## Effect of YME1L knockdown on the mitochondrial proteome of Tim8b-knockout HEK293 cells

HEK293 cells lacking the intermembrane-space chaperone Tim8b were treated with siRNA against the i-AAA protease YME1L or with a control siRNA. Proteins of isolated mitochondria were then compared by label-free mass spectrometry. YME1L degrades proteins of the inner membrane and intermembrane space, so its depletion reveals which of them are normally kept low by this protease.

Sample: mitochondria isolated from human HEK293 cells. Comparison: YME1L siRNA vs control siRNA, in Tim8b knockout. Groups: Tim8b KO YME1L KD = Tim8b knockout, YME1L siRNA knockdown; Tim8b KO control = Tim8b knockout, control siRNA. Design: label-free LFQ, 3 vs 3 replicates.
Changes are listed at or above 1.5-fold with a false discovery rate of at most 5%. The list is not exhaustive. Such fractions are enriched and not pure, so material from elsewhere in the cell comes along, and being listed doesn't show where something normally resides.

Of 3135 proteins compared, 17 were higher and 9 lower in “Tim8b KO YME1L KD” than in “Tim8b KO control”.

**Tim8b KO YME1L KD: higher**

| symbol | fold |
| --- | --- |
| TMEM242 | 5.7-fold |
| PRELID1 | 5.3-fold |
| PRELID3B | 3.9-fold |
| STARD7 | 3.2-fold |
| SLC33A1 | 3.2-fold |
| ROMO1 | 2.8-fold |
| ARFIP2 | 2.4-fold |
| UQCC6 | 2.4-fold |
| GSTZ1 | 2.2-fold |
| SLC25A28 | 2-fold |
| MPV17L2 | 1.9-fold |
| OCIAD2 | 1.9-fold |
| ASS1 | 1.8-fold |
| CUTA | 1.7-fold |
| TIMM17A | 1.6-fold |
| DMAC1 | 1.6-fold |
| SLC3A2 | 1.6-fold |

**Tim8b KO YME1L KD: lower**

| symbol | fold |
| --- | --- |
| YME1L1 | 3.6-fold |
| RNH1 | 2.1-fold |
| NEU1 | 2.1-fold |
| CHCHD2/CHCHD2P9 | 1.9-fold |
| COMTD1 | 1.8-fold |
| MAN2B1 | 1.8-fold |
| SCO2 | 1.6-fold |
| BCKDK | 1.5-fold |
| COQ8B | 1.5-fold |

YME1L1 falls clearly. Known substrates such as TMEM242, PRELID1, PRELID3B, STARD7, ROMO1 and TIMM17A rise, much as they do in cells with intact Tim8b. The copper-handling Complex IV assembly factor SCO2 and CHCHD2 are among the proteins that decrease.